Proteins in leaf apoplastic fluid of Arabidopsis thaliana 6 hours after Botrytis cinerea inoculation on high nitrogen [1-185 of 1115]

Arabidopsis plants grown on high nitrogen had their rosette leaves inoculated with mycelial plugs of Botrytis cinerea, a fast-killing necrotrophic fungus that destroys host tissue and feeds on it. After 6 hours the plugs were removed and the fluid between the leaf cells was recovered by vacuum infiltration with a mannitol and calcium chloride solution and low-speed centrifugation. Nitrogen supply is known to influence both plant defences and the virulence of this fungus.

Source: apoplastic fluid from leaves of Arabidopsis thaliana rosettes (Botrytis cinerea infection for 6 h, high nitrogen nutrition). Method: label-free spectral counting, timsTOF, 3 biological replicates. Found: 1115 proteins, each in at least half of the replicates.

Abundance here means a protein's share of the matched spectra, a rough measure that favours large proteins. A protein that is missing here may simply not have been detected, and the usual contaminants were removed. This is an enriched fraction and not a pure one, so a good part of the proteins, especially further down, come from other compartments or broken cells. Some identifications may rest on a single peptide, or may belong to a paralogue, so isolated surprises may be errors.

- GDSL esterase/lipase At1g29670 (At1g29670) [Q9C7N4] [26000 ppm, annotated in: secreted]
- Uncharacterized protein At3g08030 (At3g08030) [AT3G08030] [13000 ppm]
- Lectin-like protein (LLP) [Q9LZF5] [11000 ppm, annotated in: secreted and extracellular space]
- Germin-like protein subfamily 3 member 1 (GLP1) [P94040] [10000 ppm, annotated in: secreted and extracellular space]
- GDSL esterase/lipase At1g29660 (At1g29660) [Q9C7N5] [10000 ppm, annotated in: secreted and extracellular space]
- Pectinesterase/pectinesterase inhibitor 3 (PME3) [O49006] [9800 ppm, annotated in: secreted and extracellular space]
- Xyloglucan endotransglucosylase/hydrolase protein 4 (XTH4) [Q39099] [9700 ppm, annotated in: secreted and cell wall]
- glucose-6-phosphate 1-epimerase (At4g25900) [AT4G25900] [8400 ppm]
- Pectin acetylesterase 7 (PAE7) [Q940J8] [8300 ppm, annotated in: secreted and cell wall]
- Pathogenesis-related protein 5 (At1g75040) [P28493] [7800 ppm, annotated in: secreted and extracellular space]
- Lectin-like protein LEC (LEC) [Q9LJR2] [6600 ppm, annotated in: secreted and extracellular space]
- Probable xyloglucan endotransglucosylase/hydrolase protein 7 (XTH7) [Q8LER3] [6500 ppm, annotated in: secreted and cell wall]
- Leucine-rich repeat-containing N-terminal plant-type domain-containing protein (At3g20820) [AT3G20820] [6400 ppm]
- (thale cress) hypothetical protein (At1g21670) [AT1G21670] [6400 ppm]
- Subtilisin-like protease SBT1.7 (SBT1.7) [O65351] [6300 ppm, annotated in: secreted and cell wall]
- Lectin-like protein At3g16530 (At3g16530) [Q9LK72] [6300 ppm, annotated in: secreted and extracellular space]
- Peroxiredoxin Q, chloroplastic (PRXQ) [Q9LU86] [6000 ppm, annotated in: plastid and chloroplast]
- Aspartyl protease AED3 (AED3) [O04496] [5800 ppm, annotated in: secreted and extracellular space]
- Beta-glucosidase 44 (BGLU44) [Q9LV33] [5800 ppm, annotated in: secreted]
- Glucan endo-1,3-beta-glucosidase, acidic isoform (BG2) [P33157] [5700 ppm, annotated in: endoplasmic reticulum and secreted]
- Leucine-rich repeat (LRR) family protein (At1g33590) [AT1G33590] [5700 ppm]
- Probable xyloglucan endotransglucosylase/hydrolase protein 6 (XTH6) [Q8LF99] [5500 ppm, annotated in: secreted and cell wall]
- Gibberellin-regulated protein 1 (GASA1) [P46689] [5500 ppm, annotated in: secreted]
- Pectin acetylesterase 11 (PAE11) [Q9FH82] [5400 ppm, annotated in: secreted and cell wall]
- Subtilisin-like protease SBT1.8 (SBT1.8) [Q9ZUF6] [5200 ppm, annotated in: secreted]
- Probable glucan endo-1,3-beta-glucosidase BG3 (BG3) [F4J270] [5200 ppm, annotated in: endoplasmic reticulum and secreted]
- Germin-like protein subfamily 3 member 3 (GER3) [P94072] [4900 ppm, annotated in: secreted and extracellular space]
- Peptidase A1 domain-containing protein (At5g07030) [AT5G07030] [4800 ppm]
- Berberine bridge enzyme-like 19 (At4g20830) [Q9SVG4] [4800 ppm, annotated in: secreted and cell wall]
- Probable beta-D-xylosidase 7 (BXL7) [Q9SGZ5] [4700 ppm, annotated in: secreted and extracellular space]
- Alpha-xylosidase 1 (XYL1) [Q9S7Y7] [4600 ppm, annotated in: secreted and cell wall]
- Xyloglucan endotransglucosylase/hydrolase protein 24 (XTH24) [P24806] [4500 ppm, annotated in: secreted and cell wall]
- Peptidase A1 domain-containing protein (At3g54400) [AT3G54400] [4400 ppm]
- Polygalacturonase inhibitor 2 (PGIP2) [Q9M5J8] [4300 ppm, annotated in: secreted and cell wall]
- Beta-D-xylosidase 1 (BXL1) [Q9FGY1] [4200 ppm, annotated in: secreted and extracellular space]
- Berberine bridge enzyme-like 21 (At4g20840) [Q9SVG3] [4100 ppm, annotated in: secreted and cell wall]
- Leucine-rich repeat-containing N-terminal plant-type domain-containing protein (At5g12940) [AT5G12940] [4000 ppm]
- EP1-like glycoprotein 2 (At1g78830) [Q9ZVA2] [4000 ppm, annotated in: secreted and cell wall]
- PsbP-like protein 1, chloroplastic (PPL1) [P82538] [3800 ppm, annotated in: plastid and chloroplast]
- At1g49750 (At1g49750) [AT1G49750] [3800 ppm]
- Pectin acetylesterase 12 (PAE12) [Q9SFF6] [3800 ppm, annotated in: secreted and cell wall]
- Beta-galactosidase 1 (BGAL1) [Q9SCW1] [3700 ppm, annotated in: secreted and extracellular space]
- Beta-galactosidase 6 (BGAL6) [Q9FFN4] [3700 ppm, annotated in: secreted and extracellular space]
- Glutathione hydrolase 1 (GGT1) [Q8VYW6] [3600 ppm, annotated in: secreted and extracellular space]
- Glycine dehydrogenase (decarboxylating) 1, mitochondrial (GLDP1) [Q94B78] [3400 ppm, annotated in: mitochondrion]
- AT1G41830 protein (At1g41830) [AT1G41830] [3300 ppm]
- Fructose-bisphosphate aldolase 2, chloroplastic (FBA2) [Q944G9] [3300 ppm, annotated in: plastid and chloroplast]
- Transketolase-1, chloroplastic (TKL-1) [Q8RWV0] [3300 ppm, annotated in: plastid and chloroplast]
- Alpha-L-fucosidase 2 (FUC95A) [Q8L7W8] [3300 ppm, annotated in: secreted and extracellular space]
- Aminomethyltransferase, mitochondrial (GDCST) [O65396] [3200 ppm, annotated in: mitochondrion]
- Phosphoribulokinase, chloroplastic (At1g32060) [P25697] [3100 ppm, annotated in: plastid and chloroplast]
- Protein ASPARTIC PROTEASE IN GUARD CELL 1 (ASPG1) [Q9LS40] [3100 ppm, annotated in: endoplasmic reticulum]
- Chloroplast stem-loop binding protein of 41 kDa b, chloroplastic (CSP41B) [Q9SA52] [3100 ppm, annotated in: plastid and chloroplast]
- At2g10940/F15K19.1 (At2g10940) [AT2G10940] [3100 ppm]
- Beta-D-glucan exohydrolase-like protein (At5g20950) [AT5G20950] [3100 ppm]
- Non-specific lipid-transfer protein 1 (LTP1) [Q42589] [3100 ppm, annotated in: secreted and cell wall]
- Amine oxidase [copper-containing] alpha 2, peroxisomal (CuAOalpha2) [F4IAX0] [3100 ppm, annotated in: peroxisome]
- EP1-like glycoprotein 3 (At1g78850) [Q9ZVA4] [3100 ppm, annotated in: secreted and cell wall]
- Peroxidase 71 (PER71) [Q43387] [3100 ppm, annotated in: secreted]
- GDSL esterase/lipase APG (APG) [Q9LU14] [3000 ppm, annotated in: secreted]
- Beta carbonic anhydrase 1, chloroplastic (BCA1) [P27140] [3000 ppm, annotated in: plastid and chloroplast]
- Aspartyl protease family protein 2 (APF2) [Q9LNJ3] [2900 ppm]
- Ferredoxin--NADP reductase, leaf isozyme 1, chloroplastic (LFNR1) [Q9FKW6] [2900 ppm, annotated in: plastid and chloroplast]
- Sedoheptulose-1,7-bisphosphatase, chloroplastic (At3g55800) [P46283] [2900 ppm, annotated in: plastid and chloroplast]
- Beta-galactosidase 10 (BGAL10) [Q9FN08] [2800 ppm, annotated in: secreted and extracellular space]
- Beta-galactosidase 8 (BGAL8) [Q9SCV4] [2800 ppm, annotated in: secreted and extracellular space]
- GDSL esterase/lipase ESM1 (ESM1) [Q9LJG3] [2800 ppm, annotated in: secreted]
- ATP synthase subunit beta-1, mitochondrial (At5g08670) [P83483] [2800 ppm, annotated in: mitochondrion]
- Probable beta-D-xylosidase 6 (BXL6) [Q9LXA8] [2800 ppm, annotated in: secreted and extracellular space]
- Peptidyl-prolyl cis-trans isomerase CYP20-3, chloroplastic (CYP20-3) [P34791] [2700 ppm, annotated in: plastid and chloroplast]
- Probable alpha-mannosidase At5g13980 (At5g13980) [Q8LPJ3] [2700 ppm]
- Endochitinase CHI (CHI) [O24603] [2700 ppm]
- Cysteine proteinase inhibitor 4 (CYS4) [Q84WT8] [2700 ppm, annotated in: secreted]
- Beta-D-xylosidase 4 (BXL4) [Q9FLG1] [2700 ppm, annotated in: secreted]
- Glycerate dehydrogenase HPR, peroxisomal (HPR) [Q9C9W5] [2600 ppm, annotated in: peroxisome]
- glucan endo-1,3-beta-D-glucosidase (At3g55430) [AT3G55430] [2600 ppm]
- Glycoside hydrolase family 19 catalytic domain-containing protein (At4g01700) [AT4G01700] [2600 ppm]
- Pathogenesis-related protein 1 (At2g14610) [P33154] [2600 ppm, annotated in: secreted and extracellular space]
- Beta-hexosaminidase 3 (HEXO3) [Q8L7S6] [2600 ppm, annotated in: cell membrane]
- Myrosinase 1 (TGG1) [P37702] [2600 ppm, annotated in: vacuole]
- Serine carboxypeptidase-like 42 (SCPL42) [Q9FH05] [2500 ppm, annotated in: secreted]
- Ribulose bisphosphate carboxylase small subunit 3B, chloroplastic (RBCS-3B) [P10798] [2500 ppm, annotated in: plastid and chloroplast]
- Fructose-1,6-bisphosphatase 1, chloroplastic (CFBP1) [P25851] [2500 ppm, annotated in: plastid and chloroplast]
- Thylakoid lumenal 17.4 kDa protein, chloroplastic (TL17) [P81760] [2500 ppm, annotated in: plastid and chloroplast]
- Pectinesterase, putative (At1g76160) [AT1G76160] [2500 ppm]
- Elongation factor 2 (LOS1) [Q9ASR1] [2400 ppm, annotated in: cytoplasm]
- Alpha-galactosidase 1 (AGAL1) [Q9FT97] [2400 ppm, annotated in: secreted and cell wall]
- Serine carboxypeptidase 24 (SCPL24) [Q9M099] [2400 ppm, annotated in: secreted and extracellular space]
- Cysteine-rich repeat secretory protein 38 (CRRSP38) [Q9LRJ9] [2400 ppm, annotated in: secreted]
- Ferredoxin--NADP reductase, leaf isozyme 2, chloroplastic (LFNR2) [Q8W493] [2400 ppm, annotated in: plastid and chloroplast]
- (thale cress) hypothetical protein (At1g79720) [AT1G79720] [2300 ppm]
- Thioredoxin F1, chloroplastic (At3g02730) [Q9XFH8] [2300 ppm, annotated in: plastid and chloroplast]
- Translationally-controlled tumor protein 1 (TCTP1) [P31265] [2300 ppm, annotated in: cytoplasm and cytosol]
- Phosphoenolpyruvate carboxylase 2 (PPC2) [Q5GM68] [2300 ppm, annotated in: cytoplasm]
- Thioredoxin H3 (TRX3) [Q42403] [2300 ppm, annotated in: cytoplasm]
- Phosphoglycerate kinase 1, chloroplastic (PGK1) [Q9LD57] [2300 ppm, annotated in: plastid and chloroplast]
- Uncharacterized protein At2g37660, chloroplastic (At2g37660) [O80934] [2200 ppm, annotated in: plastid and chloroplast]
- Serine carboxypeptidase-like 34 (SCPL34) [Q0WPR4] [2200 ppm, annotated in: secreted]
- Peroxiredoxin-2E, chloroplastic (PRXIIE) [Q949U7] [2200 ppm, annotated in: plastid and chloroplast]
- Probable pectinesterase/pectinesterase inhibitor 61 (PME61) [Q9FK05] [2200 ppm, annotated in: membrane]
- Multicopper oxidase LPR2 (LPR2) [Q949X9] [2200 ppm, annotated in: endoplasmic reticulum]
- Pectin acetylesterase 2 (PAE2) [F4I839] [2200 ppm, annotated in: secreted and cell wall]
- Berberine bridge enzyme-like 22 (FAD-OXR) [Q9SUC6] [2200 ppm, annotated in: secreted and cell wall]
- Fructose-bisphosphate aldolase 1, chloroplastic (FBA1) [Q9SJU4] [2100 ppm, annotated in: plastid and chloroplast]
- Cysteine-rich repeat secretory protein 55 (CRRSP55) [Q9LV60] [2100 ppm, annotated in: secreted]
- Peptidyl-prolyl cis-trans isomerase FKBP16-4, chloroplastic (FKBP16-4) [Q9SR70] [2100 ppm, annotated in: plastid and chloroplast]
- Thioredoxin M1, chloroplastic (At1g03680) [O48737] [2100 ppm, annotated in: plastid and chloroplast]
- Peroxidase 31 (PER31) [Q9LHA7] [2100 ppm, annotated in: secreted]
- Subtilisin-like protease SBT1.6 (SBT1.6) [O49607] [2100 ppm]
- Neutral ceramidase 2 (NCER2) [Q304B9] [2100 ppm, annotated in: secreted and endoplasmic reticulum]
- Cytosolic isocitrate dehydrogenase [NADP] (CICDH) [Q9SRZ6] [2100 ppm, annotated in: cytoplasm and cytosol]
- Disease resistance family protein / LRR family protein (At2g34930) [AT2G34930] [2100 ppm]
- Triosephosphate isomerase, cytosolic (CTIMC) [P48491] [2000 ppm, annotated in: cytoplasm and mitochondrion]
- Alpha-galactosidase 2 (AGAL2) [Q8RX86] [2000 ppm, annotated in: secreted and cell wall]
- Elongation factor P (EF-P) family protein (At3g08740) [AT3G08740] [2000 ppm]
- Expansin-like A1 (EXLA1) [Q9LZT4] [2000 ppm, annotated in: membrane]
- Leucine-rich repeat (LRR) family protein (At1g33600) [AT1G33600] [2000 ppm]
- Endochitinase At2g43620 (At2g43620) [O22841] [1900 ppm]
- Peptidyl-prolyl cis-trans isomerase CYP18-4 (CYP18-4) [Q42406] [1900 ppm, annotated in: cytoplasm]
- Phospholipid hydroperoxide glutathione peroxidase 1, chloroplastic (GPX1) [P52032] [1900 ppm, annotated in: plastid and chloroplast]
- Uncharacterized protein At5g02240 (At5g02240) [Q94EG6] [1900 ppm]
- Serine carboxypeptidase-like 51 (SCPL51) [Q67Y83] [1900 ppm, annotated in: secreted]
- GDSL esterase/lipase At1g28600 (At1g28600) [Q94F40] [1900 ppm, annotated in: secreted]
- Beta-galactosidase 2 (BGAL2) [Q9LFA6] [1900 ppm, annotated in: secreted and extracellular space]
- Xyloglucan endotransglucosylase/hydrolase protein 22 (XTH22) [Q38857] [1900 ppm, annotated in: secreted and cell wall]
- ATP synthase subunit beta, chloroplastic (atpB) [P19366] [1900 ppm, annotated in: plastid and chloroplast]
- Bet v I/Major latex protein domain-containing protein (At4g23670) [AT4G23670] [1900 ppm]
- Thylakoid lumenal 19 kDa protein, chloroplastic (At3g63540) [P82658] [1900 ppm, annotated in: plastid and chloroplast]
- Pectin acetylesterase 3 (PAE3) [O80731] [1800 ppm, annotated in: secreted and cell wall]
- GDSL esterase/lipase At3g05180 (At3g05180) [Q9MAA1] [1800 ppm, annotated in: secreted]
- Serine--glyoxylate aminotransferase (AGT1) [Q56YA5] [1800 ppm, annotated in: peroxisome]
- (thale cress) hypothetical protein (At1g78460) [AT1G78460] [1800 ppm]
- Probable beta-D-xylosidase 5 (BXL5) [Q9LJN4] [1800 ppm, annotated in: secreted and extracellular space]
- Beta carbonic anhydrase 2, chloroplastic (BCA2) [P42737] [1800 ppm, annotated in: plastid and chloroplast]
- Kunitz trypsin inhibitor 5 (KTI5) [Q9LMU2] [1800 ppm, annotated in: endoplasmic reticulum]
- Presequence protease 1, chloroplastic/mitochondrial (PREP1) [Q9LJL3] [1800 ppm, annotated in: plastid and chloroplast]
- Leucine-rich repeat protein FLOR 1 (FLR1) [Q9LH52] [1800 ppm, annotated in: cytoplasm and nucleus]
- Actin-depolymerizing factor 3 (ADF3) [Q9ZSK4] [1800 ppm, annotated in: cytoplasm and cytoskeleton]
- Early nodulin-like protein 2 (ENODL2) [Q9T076] [1700 ppm, annotated in: cell membrane]
- Porphobilinogen deaminase, chloroplastic (HEMC) [Q43316] [1700 ppm, annotated in: plastid and chloroplast]
- Serine carboxypeptidase-like 20 (SCPL20) [Q8L7B2] [1700 ppm, annotated in: secreted]
- Chaperonin 60 subunit alpha 1, chloroplastic (CPN60A1) [P21238] [1700 ppm, annotated in: plastid and chloroplast]
- Fasciclin-like arabinogalactan protein 8 (FLA8) [O22126] [1700 ppm, annotated in: cell membrane]
- V-type proton ATPase catalytic subunit A (VHA-A) [O23654] [1700 ppm, annotated in: vacuole]
- PsbP domain-containing protein 1, chloroplastic (PPD1) [O23403] [1600 ppm, annotated in: plastid and chloroplast]
- (thale cress) hypothetical protein (At1g49740) [AT1G49740] [1600 ppm]
- Glutamine synthetase, chloroplastic/mitochondrial (GLN2) [Q43127] [1600 ppm, annotated in: plastid and chloroplast]
- Thioredoxin M4, chloroplastic (At3g15360) [Q9SEU6] [1600 ppm, annotated in: plastid and chloroplast]
- Protein EXORDIUM-like 2 (EXL2) [Q9FE06] [1600 ppm, annotated in: secreted and extracellular space]
- BIIDXI-like protein At5g11420 (At5g11420) [Q9LYE7] [1600 ppm, annotated in: secreted and cell wall]
- Berberine bridge enzyme-like 26 (At5g44400) [Q9FKU8] [1600 ppm, annotated in: secreted and cell wall]
- Soluble inorganic pyrophosphatase 6, chloroplastic (PPA6) [Q9LXC9] [1600 ppm, annotated in: plastid and chloroplast]
- Serine carboxypeptidase-like 46 (SCPL46) [Q8VY01] [1500 ppm, annotated in: secreted]
- Monodehydroascorbate reductase 1, peroxisomal (MDAR1) [Q9LFA3] [1500 ppm, annotated in: peroxisome]
- Bifunctional enolase 2/transcriptional activator (ENO2) [P25696] [1500 ppm, annotated in: cytoplasm and cytosol]
- Peroxidase 51 (PER51) [Q9SZE7] [1500 ppm, annotated in: secreted]
- Uncharacterized protein (At1g33610) [AT1G33610] [1500 ppm]
- Myrosinase 2 (TGG2) [Q9C5C2] [1500 ppm]
- Thylakoid lumenal 15 kDa protein 1, chloroplastic (At2g44920) [O22160] [1500 ppm, annotated in: plastid and chloroplast]
- Serine hydroxymethyltransferase 1, mitochondrial (SHM1) [Q9SZJ5] [1400 ppm, annotated in: mitochondrion and cytoplasm]
- Protein THYLAKOID FORMATION 1, chloroplastic (THF1) [Q9SKT0] [1400 ppm, annotated in: plastid and chloroplast]
- Glutathione S-transferase U19 (GSTU19) [Q9ZRW8] [1400 ppm, annotated in: cytoplasm and cytosol]
- EP1-like glycoprotein 1 (At1g78820) [Q9ZVA1] [1400 ppm, annotated in: secreted and cell wall]
- Peptidyl-prolyl cis-trans isomerase CYP19-1 (CYP19-1) [Q38900] [1400 ppm, annotated in: cytoplasm]
- Ribosome-recycling factor, chloroplastic (RRF) [Q9M1X0] [1400 ppm, annotated in: plastid and chloroplast]
- Chaperonin 60 subunit beta 1, chloroplastic (CPN60B1) [P21240] [1400 ppm, annotated in: plastid and chloroplast]
- Protein EXORDIUM (EXO) [Q9ZPE7] [1400 ppm, annotated in: secreted and extracellular space]
- At2g45180 (At2g45180) [AT2G45180] [1400 ppm]
- Glutathione S-transferase DHAR1, mitochondrial (DHAR1) [Q9FWR4] [1400 ppm, annotated in: mitochondrion and cytoplasm]
- Serine carboxypeptidase-like 35 (SCPL35) [Q9LEY1] [1300 ppm, annotated in: secreted]
- Probable ribose-5-phosphate isomerase 3, chloroplastic (RPI3) [Q9S726] [1300 ppm, annotated in: plastid and chloroplast]
- Probable phospholipid hydroperoxide glutathione peroxidase 6, mitochondrial (GPX6) [O48646] [1300 ppm, annotated in: mitochondrion]
- 5-methyltetrahydropteroyltriglutamate--homocysteine methyltransferase 1 (MS1) [O50008] [1300 ppm, annotated in: cytoplasm and cytosol]
- Ferredoxin--nitrite reductase, chloroplastic (NIR1) [Q39161] [1300 ppm, annotated in: plastid and chloroplast]
- Peptidyl-prolyl cis-trans isomerase CYP18-3 (CYP18-3) [P34790] [1300 ppm, annotated in: cytoplasm]
- MLP-like protein 43 (MLP43) [Q9SSK5] [1300 ppm]
- Adenosine kinase 1 (ADK1) [Q9SF85] [1300 ppm]
- Alpha/beta-Hydrolases superfamily protein (At2g24280) [AT2G24280] [1300 ppm]
- Protein MET1, chloroplastic (MET1) [Q94BS2] [1200 ppm, annotated in: plastid and chloroplast]
- Early nodulin-like protein 19 (ENODL19) [Q9STZ8] [1200 ppm]
- CBBY-like protein (CBBY) [Q94K71] [1200 ppm, annotated in: plastid and chloroplast]
- Thioredoxin-like 2-2, chloroplastic (At4g29670) [Q8LCT3] [1200 ppm, annotated in: plastid and chloroplast]
- Lactoylglutathione lyase GLX1 (GLX1) [O65398] [1200 ppm]
- Aspartic proteinase NANA, chloroplast (NANA) [Q9LTW4] [1200 ppm, annotated in: plastid and chloroplast]
- Ribulose bisphosphate carboxylase small subunit 1B, chloroplastic (RBCS-1B) [P10796] [1200 ppm, annotated in: plastid and chloroplast]

Secreted cell-wall enzymes and defence proteins dominate, including GDSL esterases, pectin methylesterase PME3, xyloglucan endotransglucosylases, lectin-like proteins, germin-like proteins and subtilisin-like and aspartyl proteases. Several chloroplast proteins, among them both Rubisco subunits, oxygen-evolving enhancer proteins, plastocyanin and ferredoxin-dependent glutamate synthase, also rank high, a sign of cytoplasmic leakage into the extract that could come from damaged cells or from the extraction itself.